**EGLN1 – Uncharacterized protein in Gallus gallus**

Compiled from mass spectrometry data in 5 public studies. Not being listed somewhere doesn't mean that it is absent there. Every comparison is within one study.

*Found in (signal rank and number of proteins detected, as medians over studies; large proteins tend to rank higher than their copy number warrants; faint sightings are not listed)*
bursa of Fabricius (Gallus gallus with Reticuloendotheliosis virus)  no. 2800 of 5600 (1 study)
brain  no. 3200 of 6300 (1 study)
chondrogenic micromass culture  no. 3900 of 5900 (1 study)
midbrain  no. 4000 of 5800 (1 study)

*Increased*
chondrogenic micromass cultures from chicken embryonic limb bud chondroprogenitor cells | day 6 vs day 1 of chondrogenic culture | 1.6x (n=3)

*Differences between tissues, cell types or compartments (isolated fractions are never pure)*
Gallus gallus embryo cells | migrasomes (collagen) vs cell body | 1.7x lower (n=3)
Gallus gallus embryo cells | migrasomes (trypsin) vs cell body | 2x lower (n=2)